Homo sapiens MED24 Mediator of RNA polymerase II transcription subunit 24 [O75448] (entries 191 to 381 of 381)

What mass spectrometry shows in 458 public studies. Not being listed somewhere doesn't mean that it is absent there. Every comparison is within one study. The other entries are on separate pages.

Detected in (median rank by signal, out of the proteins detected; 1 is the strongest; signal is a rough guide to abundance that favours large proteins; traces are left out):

granulosa cells | no. 3500 of 5700 (1 study)
induced pluripotent stem cells | no. 4100 of 7800 (13 studies, middle half 3300 to 4200)
AsPC-1 cells | no. 3800 of 6700 (1 study)
iPSC-derived macrophages | no. 4400 of 9100 (1 study)
A431 cells | no. 4200 of 8000 (2 studies, 3800 to 4600)
embryoid bodies | no. 3200 of 4700 (1 study)
AGS cells | no. 3800 of 6500 (2 studies, 3000 to 4600)
HUVEC | no. 4100 of 7500 (4 studies, 3000 to 4500)
Hep3B2.1-7 cells | no. 3800 of 6600 (1 study)
skin tumor | no. 3800 of 6500 (1 study)
MCF10A cells | no. 3900 of 6800 (4 studies, 1900 to 4400)
QBI-293 cells | no. 3900 of 7000 (1 study)
CD4+ T cells | no. 4200 of 7700 (2 studies, 3700 to 4700)
iPSC-derived endothelial cells | no. 3900 of 6700 (1 study)
enteroids | no. 3800 of 6300 (1 study)
GAMG cells | no. 4000 of 7000 (2 studies, 3300 to 4600)
A2780 cells | no. 4100 of 7600 (2 studies, 3700 to 4600)
gastric cancer cell lines | no. 4100 of 7500 (1 study)
AML cells | no. 3700 of 6000 (3 studies, 1200 to 4500)
Calu-3 cells | no. 4100 of 7400 (2 studies, 3800 to 4500)
HFF-1 cells (Homo sapiens with Human betaherpesvirus 5) | no. 3400 of 5100 (1 study)
pluripotent stem cells | no. 3600 of 5600 (1 study)
lung endothelial cells | no. 4500 of 8500 (1 study)
brain organoids (Homo sapiens with Oropouche virus) | no. 3500 of 5200 (1 study)
Burkitt lymphoma tumor | no. 3400 of 4900 (1 study)
OECM-1 cells | no. 4000 of 6700 (1 study)
kidney endothelial cells | no. 4500 of 8500 (1 study)
astrocytes (Homo sapiens with Human immunodeficiency virus 1 with Severe acute respiratory syndrome coronavirus 2) | no. 3600 of 5600 (1 study)
Ewing sarcoma cells | no. 4200 of 7300 (1 study)
Caco-2 cells (Homo sapiens with Severe acute respiratory syndrome coronavirus 2) | no. 4200 of 7400 (1 study)
brain endothelial cells | no. 4500 of 8500 (1 study)
MDA-MB-468 cells | no. 4000 of 6700 (3 studies, 1800 to 4200)
astrocytes | no. 3700 of 5600 (1 study)
Calu-3 cells (Homo sapiens with Severe acute respiratory syndrome coronavirus 2) | no. 4200 of 7400 (3 studies, 4000 to 4600)
stem cell-derived cerebral organoids | no. 3700 of 5600 (1 study)
SCaBER cells | no. 3600 of 5400 (1 study)
mesangial cells | no. 4100 of 6800 (1 study)
astrocytes (Homo sapiens with Severe acute respiratory syndrome coronavirus 2) | no. 3800 of 5600 (1 study)
leukemic stem/progenitor cells | no. 4400 of 7800 (1 study)
U-87 MG cells | no. 4500 of 7900 (2 studies, 4300 to 4600)
cerebral organoids | no. 4400 of 7700 (2 studies, 4300 to 4600)
hTERT RPE-1 cells | no. 4300 of 7100 (1 study)
double-positive cells | no. 3800 of 5800 (1 study)
aortic endothelial cells | no. 4700 of 8600 (1 study)
RS4;11 cells | no. 3900 of 5800 (1 study)
neurons | no. 3800 of 5800 (1 study)
DKFZ-BT66 cells | no. 3800 of 5700 (1 study)
PC-3 cells | no. 4400 of 7500 (5 studies, 3500 to 4500)
glioma stem cells | no. 4300 of 7000 (3 studies, 2500 to 5300)
colorectal cancer organoids | no. 4100 of 6300 (2 studies, 4000 to 4200)
iPSC-derived microglia | no. 4200 of 6700 (2 studies, 3600 to 4800)
cardiac endothelial cells | no. 4700 of 8400 (1 study)
NCI-H1975 cells | no. 4600 of 7900 (1 study)
HUVEC-CS cells | no. 4000 of 5900 (1 study)
iPSC-derived cardiac cells | no. 4300 of 6800 (1 study)
placenta barrier model | no. 4400 of 7000 (1 study)
Caco-2 cells | no. 4400 of 7100 (2 studies, 4100 to 4600)
patient-derived tumoroids | no. 4200 of 6600 (1 study)
MEG-01 cells | no. 4500 of 7400 (1 study)
mesenchymal stem cells | no. 4300 of 6900 (2 studies, 3900 to 4800)
DU145 cells | no. 4100 of 6200 (2 studies, 4100 to 4200)
mobilized peripheral blood CD34+ cells | no. 4800 of 8300 (1 study)
iPSC-derived astrocytes (Homo sapiens with JC polyomavirus) | no. 4600 of 7600 (1 study)
iPSC-derived retinal pigment epithelium | no. 4600 of 7600 (1 study)
A549 cells (Homo sapiens with Influenza A virus) | no. 5000 of 8800 (2 studies, 4400 to 5600)
SK-MEL-147 cells | no. 4700 of 8000 (1 study)
induced neurons | no. 4600 of 7600 (3 studies, 3400 to 4900)
liver endothelial cells | no. 4900 of 8400 (1 study)
blood outgrowth endothelial cells | no. 4900 of 8300 (1 study)
BLM cells | no. 4700 of 7700 (1 study)
lung | no. 5300 of 9800 (2 studies, 4800 to 5900)
HMy2.C1R cells | no. 4700 of 7700 (1 study)
A549-hACE2 cells | no. 4400 of 6700 (1 study)
A549-hACE2 cells (Homo sapiens with Severe acute respiratory syndrome coronavirus 2) | no. 4400 of 6700 (1 study)
valve interstitial cells | no. 4800 of 7600 (1 study)
WM239A cells | no. 4700 of 7200 (1 study)
A-498 cells | no. 4700 of 7400 (1 study)
A549-ACE2 cells | no. 4400 of 6300 (1 study)
OV81.2 cells | no. 4700 of 7200 (1 study)
LPS141 cells | no. 4600 of 6600 (1 study)
HFFF2 cells | no. 4600 of 6700 (1 study)
Merkel cell carcinoma xenograft tumor (Homo sapiens with Mus musculus) | no. 5800 of 11000 (1 study)
NCI-H2030 cells | no. 5100 of 7900 (1 study)
breast tumor | no. 4700 of 6700 (1 study)
SK-MEL-2 cells | no. 5200 of 8000 (1 study)
cholangiocytes | no. 5000 of 7500 (1 study)
MEL202 R625G-DEG cells | no. 5300 of 7900 (1 study)
colorectal tumor | no. 6000 of 10000 (1 study)
iPSC-derived dopaminergic neurons | no. 5700 of 8800 (1 study)
endothelial colony forming cells | no. 5500 of 8300 (1 study)
mammary xenograft tumor (Homo sapiens with Mus musculus) | no. 5700 of 8100 (1 study)

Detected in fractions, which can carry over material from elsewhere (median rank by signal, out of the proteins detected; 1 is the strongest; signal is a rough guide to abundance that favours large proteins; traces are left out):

Jurkat cells, extracellular vesicles | no. 630 of 3600 (1 study)
RPE1 cells, chromatin | no. 950 of 4600 (1 study)
Huh7 cells, nucleus | no. 990 of 4200 (1 study)
foreskin fibroblasts, nucleus | no. 1100 of 4500 (1 study)
HCT116 cells, nucleus | no. 1200 of 4700 (1 study)
HEK293 cells, chromatin | no. 1300 of 4500 (1 study)
HEK293F cells, nucleus | no. 1500 of 5100 (1 study)
fibroblasts, nucleus (Homo sapiens with Murine respirovirus) | no. 1800 of 6600 (1 study)
fibroblasts, nucleus | no. 1800 of 6600 (1 study)

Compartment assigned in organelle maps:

nucleus | U2OS cells, NCI-H1568 cells, NCI-H1975 cells, NCI-H2009 cells, NCI-H727 cells, Flp-In 293 cells, HEK293 cells
high-density nucleosol, including ribosome | HCC827 cells, MCF7 cells, NCI-H322 cells, U251 cells

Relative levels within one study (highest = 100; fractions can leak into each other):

KYSE-270 cells 100, SU.86.86 cells 66, COR-L24 cells 65, TT cells 37

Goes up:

human EW-22 Ewing sarcoma cells with doxycycline-inducible EWSR1-FLI1 shRNA | doxycycline-induced EWSR1-FLI1 knockdown vs untreated | 1.8x (n=3)
human NCI-H1299 lung adenocarcinoma cells | PFN1 overexpression vs empty vector | 1.8x (n=3)
crude chromatin fraction of human HEK293 cells | heat shock vs control | 2.3x (n=3)
crude chromatin fraction of human HEK293 cells | heat shock followed by recovery vs control | 2.7x (n=3)
human induced pluripotent stem cells 201B7 vs human dermal fibroblasts HDF1388 in culture | iPSC 201B7 vs parental dermal fibroblasts | 2.4x (n=3)
early-stage non-small cell lung cancer tumours | large cell neuroendocrine carcinoma vs adenocarcinoma | 1.3x (n=10)
human MDA-MB-231 triple-negative breast cancer cells | cisplatin-resistant vs cisplatin-sensitive | 1.6x (n=3)

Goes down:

human A549 lung adenocarcinoma cells | bleomycin (60 ug/mL, 72 h) vs DMSO control | 1.5x (n=5)
human BxPC-3 pancreatic ductal adenocarcinoma cells | RS-35d (20 µM, 24 h) vs DMSO vehicle | 3.1x (n=3)
human Calu-3 cells | SARS-CoV-2 infection (24 h) vs mock | 1.3x (n=3)
10-week cortical organoids differentiated from human induced pluripotent stem cells vs human induced pluripotent stem cells (UCLiOO017-A-1 line) | cortical organoids (BrainPhys medium) vs undifferentiated iPSCs | 2.4x (n=3)
human HCT116 colorectal cancer cells | CSC-enriched spheroids in serum-free 3D culture vs adherent parental cells in serum-containing medium | 7.6x (n=3)
human HMC3 microglial cells | narciclasine (24 h) vs DMSO | 2.1x (n=3)
human HMC3 microglial cells | Torin2 (24 h) vs DMSO | 2x (n=3)
induced hepatocytes differentiated from human iPSCs in culture vs human induced pluripotent stem cells | induced hepatocytes vs iPSCs, both control | 1.7x (n=5)
H9 human embryonic stem cells differentiating into induced neurons by NGN2 induction | day 1 vs day 0 of neuronal differentiation | 1.3x (n=2)
H9 human embryonic stem cells differentiating into induced neurons by NGN2 induction | day 2 vs day 0 of neuronal differentiation | 1.3x (n=2)
H9 human embryonic stem cells differentiating into induced neurons by NGN2 induction | day 8 vs day 0 of neuronal differentiation | 1.4x (n=2)
H9 human embryonic stem cells differentiating into induced neurons by NGN2 induction | day 10 vs day 0 of neuronal differentiation | 1.4x (n=2)
human KOLF2.1J iPSCs differentiated into neurons in culture | day 10 of neuronal differentiation vs undifferentiated iPSCs | 1.7x (n=5)
human KOLF2.1J iPSCs differentiated into neurons in culture | day 14 of neuronal differentiation vs undifferentiated iPSCs | 1.9x (n=5)
human KOLF2.1J iPSCs differentiated into neurons in culture | day 21 of neuronal differentiation vs undifferentiated iPSCs | 2.3x (n=5)
human KOLF2.1J iPSCs differentiated into neurons in culture | day 28 of neuronal differentiation vs undifferentiated iPSCs | 2.5x (n=5)
human Ff-I01 iPSCs differentiated into hepatocyte-like cells in 2D culture | day 17 of differentiation vs day 0 iPSCs | 1.4x (n=2)
human Ff-I01 iPSCs differentiated into hepatocyte-like cells in 2D culture | day 21 of differentiation vs day 0 iPSCs | 1.5x (n=3)
human jejunal enteroids derived from adult stem cells | apical-out suspension culture vs Matrigel culture, both in differentiation medium for 6 days | 2.6x (n=4)
human MDA-MB-231 breast cancer cells | palbociclib (7 days) vs DMSO, in serum-containing medium | 1.3x (n=2)
human MDA-MB-231 breast cancer cells | palbociclib (7 days) vs DMSO, serum-free medium for the last 24 h | 1.3x (n=3)
pancreatic cells differentiated in vitro from human embryonic stem cell line HUES8 | day 59 duct-like organoids vs day 13 pancreatic progenitors | 1.3x (n=3)
human ReNcell neural stem cells differentiated into neurons | day 8 vs day 0 of neuronal induction, 2D culture | 1.4x (n=2)
human ReNcell neural stem cells differentiated into neurons | day 18 vs day 0 of neuronal induction, 2D culture | 1.6x (n=2)
in vitro differentiated human SGBS adipocytes | 10 µM TBBPA vs DMSO (8 days) | 1.7x (n=4)
in vitro differentiated human SGBS adipocytes | 10 µM TCBPA vs DMSO (8 days) | 1.6x (n=4)
tissue-engineered human veins | reconditioning with whole blood vs decellularized | 1.5x (n=15)
human WI-38 fibroblast cells | aging vs control | 2x

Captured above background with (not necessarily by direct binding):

anti-FLAG pull-downs from human 293FT cells | FLAG-SPSB1 pull-down vs empty vector pull-down | quantified only in SPSB1 bait (n=4)
GFP-Trap pull-downs from human cells expressing GFP-RPB1 | GFP-RPB1 pull-down vs blocked beads, UV-irradiated wild-type cells | 5.5x (n=4)
anti-HA pull-downs from human cultured cells arrested in mitosis with nocodazole and treated with BI-2536 | PLK1-3HA pull-down vs control pull-down | 5.6x (n=6)
BioID streptavidin pull-downs of BirA*-ARGLU1 from human Flp-In T-REx 293 cells vs streptavidin pull-downs of BirA* control from human Flp-In T-REx 293 cells | BirA*-ARGLU1 pull-down vs BirA* alone, both vehicle-treated | quantified only in ARGLU1 vehicle (n=2)
streptavidin pull-downs from human HCT116 cells | base-edited endogenous p53-BirA* fusion vs uncut T2A-BirA* cells (no guide RNA) | quantified only in p53-BirA* fusion (n=3)
StcE E447D mucin pull-downs from human K562 leukemia cell lysate vs human K562 leukemia cell lysate | StcE E447D pull-down vs unenriched lysate | 6.8x (n=3)
anti-FLAG pull-downs from human MDA-MB-231 cells | Flag-UBL3 pull-down vs Flag empty vector | quantified only in Flag-UBL3 (n=3)
anti-FLAG pull-downs from human MDA-MB-231 cells | Flag-UBL3 pull-down vs Flag-UBL3 C113/114A mutant pull-down | quantified only in Flag-UBL3 (n=3)
neutravidin pull-downs of biotinylated proteins from human NB4 cells expressing BirA ligase | C/EBPα p42-BirA vs BirA alone | 2.9x (n=8)
streptavidin pull-downs from human cells with doxycycline-induced NRAS Q61R expression after 14 days of senescence induction | 673A-Ald probe pull-down vs DMSO no-probe control | quantified only in 673A-Ald probe (n=4)
streptavidin pull-downs of biotinylated proteins from human RKO cells expressing TurboID-TRIM52 vs streptavidin pull-downs of biotinylated proteins from human RKO cells expressing TurboID-EGFP | TurboID-TRIM52 pull-down vs TurboID-EGFP pull-down, both untreated | 35x (n=3)
streptavidin pull-downs of biotinylated proteins from human RKO cells expressing TurboID-TRIM52 vs streptavidin pull-downs of biotinylated proteins from human RKO cells expressing TurboID-EGFP | TurboID-TRIM52 pull-down vs TurboID-EGFP pull-down, both with epoxomicin | 4x (n=3)
immunoprecipitates from human TEX cells | anti-CDK8 pull-down vs control IgG | quantified only in CDK8 DMSO (n=3)
anti-HA pull-downs of the chromatin fraction from human U2OS SPT6-AID cells | HA-RPB3 pull-down vs untagged control pull-down | quantified only in HA-RPB3 control (n=3)
anti-GFP nanobody pull-downs from nuclear extracts of human U2OS cells | YFP-PML pull-down vs wild-type control pull-down, both untreated | quantified only in YFP-PML untreated (n=4)
anti-GFP nanobody pull-downs from nuclear extracts of human U2OS cells | YFP-PML pull-down vs wild-type control pull-down, both treated with 1 uM arsenic for 2 h | quantified only in YFP-PML arsenic (n=4)
RIME chromatin pull-downs from human VCaP cells | SUMO2/3 pull-down vs IgG control pull-down, vehicle-treated | 12x (n=3)
RIME chromatin pull-downs from human VCaP cells | AR pull-down vs normal rabbit serum control pull-down, both with DHT for 2 h | quantified only in AR DMSO DHT (n=3)

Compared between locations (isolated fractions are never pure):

Homo sapiens CD4+ T cells | nucleus vs cytosol, resting cells | 4.6x higher (n=3)
Homo sapiens | foreskin fibroblasts vs H9 embryonic stem cells | 1.4x lower (n=3)
Homo sapiens | foreskin fibroblasts vs HS980 embryonic stem cells | 1.4x lower (n=3)
Homo sapiens foreskin fibroblasts | nuclear vs cytoplasmic fraction, mock-infected | 15x higher (n=3)
Homo sapiens HEK293F cells | nuclear fraction vs cytoplasmic fraction | 15x higher (n=4)
Homo sapiens iPSC-derived cortical neurons | neurites vs somata, wild-type ZNF804A | 3.9x lower (n=5)

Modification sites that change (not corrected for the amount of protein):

S862 phosphorylation (O75448): human BL-2 Burkitt lymphoma cells | 30 min anti-IgM stimulation vs unstimulated, both with DMSO solvent | 1.4x higher (n=2)
S862 phosphorylation (O75448): human BT-474 cells | 10% serum (10 min) vs untreated | 2.7x higher (n=4)
S862 phosphorylation (O75448): human cardiac myocytes (HCM) in culture | 10% serum (10 min) vs untreated | 2.7x higher (n=4)
S862 phosphorylation (O75448): human DLD-1 cells | 10% serum (10 min) vs untreated | 4.3x higher (n=4)
S862 phosphorylation (O75448): human HaCaT cells | 10% serum (10 min) vs untreated | 19x higher (n=4)
S862 phosphorylation (O75448): human HCT116 cells | Salmonella infection (30 min) vs uninfected | 3.2x higher (n=3)
S862 phosphorylation (O75448): human HCT116 cells | Salmonella infection (2 h) vs uninfected | 2x higher (n=3)
S862 phosphorylation (O75448): human Jurkat T cells | activation for 15 min vs unstimulated | 1.6x higher (n=3)
S862 phosphorylation (O75448): human ML-1 cells | 10% serum (10 min) vs untreated | 2.5x higher (n=4)
S862 phosphorylation (O75448): human PANC-1 pancreatic carcinoma cells | vvDD-IL2 vaccinia virus infection vs mock | 2.2x higher (n=4)
S862 phosphorylation (O75448): human skin-derived mast cells cultured from skin | SCF (8 min) vs untreated | quantified only in SCF 8 min (n=3)
S862 phosphorylation (O75448): human SU-DHL-4 cells | additional 10% serum (10 min) vs untreated | 2.2x higher (n=4)
S862 phosphorylation (O75448): human WTC11 induced pluripotent stem cells in pluripotency medium | hypertonic shock for 5 min vs untreated control | 7.2x higher (n=4)
S863 phosphorylation (O75448): human BL-2 Burkitt lymphoma cells | 30 min anti-IgM stimulation vs unstimulated, both with DMSO solvent | 1.8x higher (n=2)
S873 phosphorylation (O75448): human BL-2 Burkitt lymphoma cells | 30 min anti-IgM stimulation vs unstimulated, both with DMSO solvent | 1.3x higher (n=2)
S873 phosphorylation (O75448): human cardiac myocytes (HCM) in culture | 10% serum (10 min) vs untreated | 32x lower (n=4)
S873 phosphorylation (O75448): human HaCaT cells | 10% serum (10 min) vs untreated | 1.6x lower (n=4)
S873 phosphorylation (O75448): human HCT116 cells | Salmonella infection (30 min) vs uninfected | 1.7x lower (n=3)
S873 phosphorylation (O75448): human HCT116 cells | Salmonella infection for 2 h vs 30 min | 1.7x higher (n=3)
S873 phosphorylation (O75448): human OVCAR5 ovarian cancer cells | cisplatin for 24 h vs untreated, V5-CT45 cells | 1.7x lower (n=4)
S873 phosphorylation (O75448): human retinal pigment epithelial cells | okadaic acid vs untreated | 1.4x lower (n=3)
S873 phosphorylation (O75448): human RPE1 epithelial cells | DYRK1B-SFB overexpression (doxycycline, 36 h) vs DYRK1B control line | 1.5x lower (n=2)
S873 phosphorylation (O75448): human RPE-1 retinal pigment epithelial cells | DYRK1A(WT)-SFB overexpression vs parental | 1.4x higher (n=4)
S873 phosphorylation (O75448): human RPE-1 retinal pigment epithelial cells | kinase-dead DYRK1A(K188R)-SFB vs wild-type DYRK1A-SFB overexpression | 1.4x lower (n=4)
S873 phosphorylation (O75448): human SW-480 colorectal adenocarcinoma cells | LB-100 (4 µM, 12 h) vs untreated | 2.2x lower (n=4)
S873 phosphorylation (O75448): human U251 glioblastoma cells | 10 µM ALGERNON (72 h) vs untreated | 1.9x higher (n=4)
S882 phosphorylation (O75448): human HaCaT cells | 10% serum (10 min) vs untreated | 36x higher (n=4)
S886 phosphorylation (O75448): human RPE-1 retinal pigment epithelial cells | DYRK1A(WT)-SFB overexpression vs parental | 1.7x lower (n=4)
S886 phosphorylation (O75448): human RPE-1 retinal pigment epithelial cells | kinase-dead DYRK1A(K188R)-SFB vs wild-type DYRK1A-SFB overexpression | 1.4x higher (n=4)